== Proteome of Hoxb8-derived mouse macrophages carrying a control vector (rows 1–225 of 4289) ==

Hoxb8-immortalized mouse myeloid progenitors can be grown indefinitely and then differentiated into macrophages, giving a genetically tractable stand-in for primary macrophages. These cells carried an empty control vector and serve as the reference for studying how late endosomes and lysosomes control the RNA sensor TLR7. Whole-cell lysates were digested and measured by label-free mass spectrometry after peptide fractionation.

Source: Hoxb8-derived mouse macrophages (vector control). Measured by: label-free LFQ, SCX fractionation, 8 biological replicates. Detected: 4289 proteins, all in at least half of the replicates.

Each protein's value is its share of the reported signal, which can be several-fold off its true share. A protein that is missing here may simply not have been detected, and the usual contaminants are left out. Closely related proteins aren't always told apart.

Actin, cytoplasmic 1 (Actb): 1.6%; Histone H4 (H4c1): 1.6%; Protein S100-A4 (S100a4): 1.5%; Cofilin-1 (Cfl1): 1.2%; Histone H2A type 1-P (Hist1h2ap/Hist1h2ao/Hist1h2an/…): 1.1%; Profilin-1 (Pfn1): 1%; Prosaposin (Psap): 1%; Vimentin (Vim): 0.88%; Lysosome-associated membrane glycoprotein 1 (Lamp1): 0.88%; Calmodulin-3 (Calm3/Calm2/Calm1/…): 0.84%; Histone H2B type 1-C/E/G (H2bc4/H2bc18/H2bc9/…): 0.82%; Transmembrane glycoprotein NMB (Gpnmb): 0.77%; Peroxiredoxin-1 (Prdx1): 0.74%; Glyceraldehyde-3-phosphate dehydrogenase (Gapdh): 0.73%; Galectin-1 (Lgals1): 0.69%; Cathepsin D (Ctsd): 0.68%; Fatty acid-binding protein 5 (Fabp5): 0.66%; Histone H3.2 (H3c2): 0.64%; Alpha-enolase (Eno1): 0.64%; Peptidyl-prolyl cis-trans isomerase A (Ppia): 0.6%; Histone H1.2 (H1-2): 0.6%; Elongation factor 1-alpha 1 (Eef1a1): 0.59%.
Galectin-3 (Lgals3): 0.53%; Adenylyl cyclase-associated protein 1 (Cap1): 0.49%; Peroxiredoxin-4 (Prdx4): 0.49%; Histone H1.4 (H1-4): 0.48%; AHNAK nucleoprotein (Ahnak): 0.46%; Ferritin light chain 1 (Ftl1): 0.45%; Plastin-2 (Lcp1): 0.44%; Phosphoglycerate mutase 1 (Pgam1): 0.43%; Tubulin beta-4B chain (Tubb4b): 0.43%; Endoplasmic reticulum chaperone BiP (Hspa5): 0.42%; Ferritin heavy chain (Fth1): 0.42%; Thioredoxin (Txn): 0.42%; Macrophage-capping protein (Capg): 0.42%; Gelsolin (Gsn): 0.42%; Annexin A1 (Anxa1): 0.41%; Heat shock cognate 71 kDa protein (Hspa8): 0.4%; Exportin-2 (Cse1l): 0.39%; Ubiquitin-ribosomal protein eS31 fusion protein (Rps27a): 0.38%; Annexin A2 (Anxa2): 0.37%; Lysozyme C-2 (Lyz2): 0.36%; Synaptic vesicle membrane protein VAT-1 homolog (Vat1): 0.35%; Rho GDP-dissociation inhibitor 1 (Arhgdia): 0.35%.
14-3-3 protein epsilon (Ywhae): 0.35%; Fructose-bisphosphate aldolase (Aldoa): 0.33%; Histone H2B type 1-P (Hist1h2bp/H2bc12/H2bc3/…): 0.33%; Pyruvate kinase PKM (Pkm): 0.32%; Annexin A5 (Anxa5): 0.31%; Tubulin alpha-1C chain (Tuba1c): 0.3%; Actin-related protein 2/3 complex subunit 1B (Arpc1b): 0.3%; Cathepsin B (Ctsb): 0.3%; Phosphoglycerate kinase 1 (Pgk1): 0.29%; Aldehyde dehydrogenase, mitochondrial (Aldh2): 0.29%; Cathepsin S (Ctss): 0.28%; Progranulin (Grn): 0.27%; Malate dehydrogenase, mitochondrial (Mdh2): 0.27%; V-type proton ATPase subunit G 1 (Atp6v1g1): 0.27%; Actin, cytoplasmic 2 (Actg1): 0.27%; Lysosome-associated membrane glycoprotein 2 (Lamp2): 0.26%; TBC1 domain family member 13 (Tbc1d13): 0.26%; SH3 domain-binding glutamic acid-rich-like protein 3 (Sh3bgrl3): 0.26%; L-lactate dehydrogenase A chain (Ldha): 0.26%; Heat shock protein HSP 90-beta (Hsp90ab1): 0.26%; Large ribosomal subunit protein P2 (Rplp2): 0.25%; Protein S100-A11 (S100a11): 0.24%.
Lysosomal acid lipase/cholesteryl ester hydrolase (Lipa): 0.24%; Kinesin-like protein KIF1C (Kif1c): 0.24%, found in 6 of 8; Aldo-keto reductase family 1 member A1 (Akr1a1): 0.24%; Histone H3.3 (H3-3a/H3-5): 0.24%; NPC intracellular cholesterol transporter 2 (Npc2): 0.23%; Protein disulfide-isomerase A3 (Pdia3): 0.23%; 6-phosphogluconate dehydrogenase, decarboxylating (Pgd): 0.23%; Alpha-actinin-1 (Actn1): 0.22%; Protein S100 (S100a1): 0.22%; Myosin-9 (Myh9): 0.22%; Myosin light polypeptide 6 (Myl6): 0.22%; Histone H1.5 (H1-5): 0.21%; Tubulin beta-5 chain (Tubb5): 0.21%; Moesin (Msn): 0.21%; Chloride intracellular channel protein 1 (Clic1): 0.2%; Cystatin-B (Cstb): 0.2%; Non-selective voltage-gated ion channel VDAC2 (Vdac2): 0.2%; Myotrophin (Mtpn): 0.2%; Large ribosomal subunit protein uL23 (Rpl23a): 0.2%; Macrophage-expressed gene 1 protein (Mpeg1): 0.19%; Actin-related protein 3 (Actr3): 0.19%; 14-3-3 protein zeta/delta (Ywhaz): 0.19%.
Tropomyosin 3, gamma (Tpm3): 0.19%; Small ribosomal subunit protein eS6 (Rps6): 0.18%; ATP synthase F(1) complex subunit alpha, mitochondrial (Atp5f1a): 0.18%; Calreticulin (Calr): 0.18%; Small ribosomal subunit protein eS8 (Rps8): 0.17%; Ribonuclease inhibitor (Rnh1): 0.17%; Triosephosphate isomerase (Tpi1): 0.17%; Non-selective voltage-gated ion channel VDAC1 (Vdac1): 0.17%; Ubiquitin-like modifier-activating enzyme 1 (Uba1): 0.17%; 14-3-3 protein eta (Ywhah): 0.17%; AHNAK nucleoprotein 2 (Ahnak2): 0.17%; Transgelin-2 (Tagln2): 0.17%; Glutathione S-transferase Mu 1 (Gstm1): 0.17%; Ras GTPase-activating-like protein IQGAP1 (Iqgap1): 0.17%; Glucose-6-phosphate isomerase (Gpi): 0.17%; Protein disulfide-isomerase (P4hb): 0.16%; Elongation factor 2 (Eef2): 0.16%; V-type proton ATPase subunit E 1 (Atp6v1e1): 0.16%; Eukaryotic translation initiation factor 5A-1 (Eif5a): 0.16%; Filamin-A (Flna): 0.16%; Actin-related protein 2 (Actr2): 0.16%; Small ribosomal subunit protein uS3 (Rps3): 0.16%.
Large ribosomal subunit protein P1 (Rplp1): 0.16%; 10 kDa heat shock protein, mitochondrial (Hspe1): 0.15%; Ras-related protein Rap-1b (Rap1b): 0.15%; Actin-related protein 2/3 complex subunit 5 (Arpc5): 0.15%; Endoplasmin (Hsp90b1): 0.15%; Peroxiredoxin-5, mitochondrial (Prdx5): 0.15%; Transaldolase (Taldo1): 0.15%; Annexin A4 (Anxa4): 0.15%; Acyl-CoA-binding protein (Dbi): 0.15%; Fatty acid-binding protein, adipocyte (Fabp4): 0.15%; Large ribosomal subunit protein eL31 (Rpl31): 0.15%; Talin-1 (Tln1): 0.14%; Histone H2A type 2-C (H2ac20/Hist2h2aa1): 0.14%; EF-hand domain-containing protein D2 (Efhd2): 0.14%; Heterogeneous nuclear ribonucleoproteins A2/B1 (Hnrnpa2b1): 0.14%; Nascent polypeptide-associated complex subunit alpha (Naca): 0.14%; Heterogeneous nuclear ribonucleoprotein A3 (Hnrnpa3): 0.14%; Cytosolic non-specific dipeptidase (Cndp2): 0.13%; Endoplasmic reticulum resident protein 29 (Erp29): 0.13%; Peptidyl-prolyl cis-trans isomerase B (Ppib): 0.13%; Rho GDP-dissociation inhibitor 2 (Arhgdib): 0.13%; 14-3-3 protein gamma (Ywhag): 0.13%.
Large ribosomal subunit protein uL4 (Rpl4): 0.13%; Adenosine 5'-monophosphoramidase HINT1 (Hint1): 0.13%; Large ribosomal subunit protein uL30 (Rpl7): 0.13%; ATP synthase F(1) complex catalytic subunit beta, mitochondrial (Atp5f1b): 0.13%; Coronin-1A (Coro1a): 0.13%; 60 kDa heat shock protein, mitochondrial (Hspd1): 0.13%; Superoxide dismutase [Cu-Zn] (Sod1): 0.12%; Large ribosomal subunit protein uL5 (Rpl11): 0.12%; Clathrin light chain A (Clta): 0.12%; Rab GDP dissociation inhibitor beta (Gdi2): 0.12%; Malate dehydrogenase, cytoplasmic (Mdh1): 0.12%; Large ribosomal subunit protein uL15 (Rpl27a): 0.12%; F-actin-capping protein subunit alpha-1 (Capza1): 0.12%; Transforming protein RhoA (Rhoa/Rhoc): 0.12%; Ras-related protein Rab-7a (Rab7a): 0.12%; Reticulon-4 (Rtn4): 0.12%; Alpha-actinin-4 (Actn4): 0.12%; V-type proton ATPase catalytic subunit A (Atp6v1a): 0.12%; Large ribosomal subunit protein eL18 (Rpl18): 0.11%; Cell division control protein 42 homolog (Cdc42): 0.11%; Aspartate aminotransferase, mitochondrial (Got2): 0.11%; Nucleolin (Ncl): 0.11%.
Actin-related protein 2/3 complex subunit 3 (Arpc3): 0.11%; Dihydropyrimidinase-related protein 2 (Dpysl2): 0.11%; Guanine nucleotide-binding protein G(I)/G(S)/G(T) subunit beta-1 (Gnb1): 0.11%; Histone H1.1 (H1-1): 0.11%; LIM and SH3 domain protein 1 (Lasp1): 0.11%; Transitional endoplasmic reticulum ATPase (Vcp): 0.11%; ADP-ribosylation factor-like protein 8A (Arl8a): 0.11%; Large ribosomal subunit protein uL22 (Rpl17): 0.11%; Cytochrome c oxidase subunit 5A, mitochondrial (Cox5a): 0.11%; Integrin beta-2 (Itgb2): 0.11%; Cathepsin Z (Ctsz): 0.11%; Large ribosomal subunit protein eL8 (Rpl7a): 0.11%; Histone H3.1 (H3c1): 0.11%; Sorting nexin-5 (Snx5): 0.11%; Histone H2A.Z (H2az1/H2az2): 0.11%; Protein CREG1 (Creg1): 0.11%; Small ribosomal subunit protein uS9 (Rps16): 0.11%; Ras-related protein Rab-1B (Rab1b): 0.11%; Coactosin-like protein (Cotl1): 0.11%; Stathmin (Stmn1): 0.11%; Trifunctional enzyme subunit beta, mitochondrial (Hadhb): 0.11%; Large ribosomal subunit protein eL24 (Rpl24): 0.11%.
Disabled homolog 2 (Dab2): 0.1%; Small ribosomal subunit protein eS21 (Rps21): 0.1%; Small ribosomal subunit protein eS19 (Rps19): 0.1%; Eukaryotic initiation factor 4A-I (Eif4a1): 0.1%; Large ribosomal subunit protein uL11 (Rpl12): 0.1%; Large ribosomal subunit protein eL27 (Rpl27): 0.1%; Citrate synthase, mitochondrial (Cs): 0.1%; Translationally-controlled tumor protein (Tpt1): 0.1%; Small ribosomal subunit protein eS25 (Rps25): 0.1%; UMP-CMP kinase (Cmpk1): 0.1%; Protein S100-A10 (S100a10): 0.1%; Tubulin alpha-1B chain (Tuba1b): 0.099%; Chitinase-like protein 3 (Chil3): 0.098%; ADP/ATP translocase 2 (Slc25a5): 0.098%; Large ribosomal subunit protein uL10 (Rplp0): 0.098%; Annexin A3 (Anxa3): 0.097%; Guanine nucleotide-binding protein G(i) subunit alpha-2 (Gnai2): 0.097%; Transketolase (Tkt): 0.096%; Coronin-1C (Coro1c): 0.096%; Nucleoside diphosphate kinase (Gm20390): 0.096%; WD repeat-containing protein 1 (Wdr1): 0.096%; Protein disulfide-isomerase A6 (Pdia6): 0.095%.
Small ribosomal subunit protein eS4 (Rps4x): 0.095%; Small ribosomal subunit protein eS7 (Rps7): 0.094%; Ras-related protein Rab-43 (Rab43): 0.094%; Tumor protein D52 (Tpd52): 0.094%; Biliverdin reductase A (Blvra): 0.094%; Trifunctional enzyme subunit alpha, mitochondrial (Hadha): 0.094%; Large ribosomal subunit protein eL14 (Rpl14): 0.093%; Protein SON (Son): 0.093%; Tripeptidyl-peptidase 1 (Tpp1): 0.093%; Nuclear receptor coactivator 6 (Ncoa6): 0.092%, found in 4 of 8; Beta-glucuronidase (Gusb): 0.092%; Small ribosomal subunit protein eS28 (Rps28): 0.092%; Glutaredoxin-1 (Glrx): 0.092%; Prothymosin alpha (Ptma): 0.092%, found in 7 of 8; Heterogeneous nuclear ribonucleoprotein K (Hnrnpk): 0.092%; Clathrin heavy chain 1 (Cltc): 0.091%; small monomeric GTPase (Rab1a): 0.091%; Large ribosomal subunit protein eL22 (Rpl22): 0.09%; Small ribosomal subunit protein uS7 (Rps5): 0.09%; Acid ceramidase (Asah1): 0.09%; ATP synthase peripheral stalk subunit OSCP, mitochondrial (Atp5po): 0.089%; Actin-related protein 2/3 complex subunit 2 (Arpc2): 0.089%.
Large ribosomal subunit protein uL6 (Rpl9): 0.089%; Small ribosomal subunit protein uS5 (Rps2): 0.088%; Lymphocyte-specific protein 1 (Lsp1): 0.088%; Aminopeptidase N (Anpep): 0.088%; Large ribosomal subunit protein uL3 (Rpl3): 0.087%.

Besides cytoskeletal proteins, histones and glycolytic enzymes, lysosomal and phagocyte proteins rank high: prosaposin, LAMP1, cathepsin D, GPNMB, galectin-3 and lysozyme C-2. This fits the large degradative compartment of macrophages.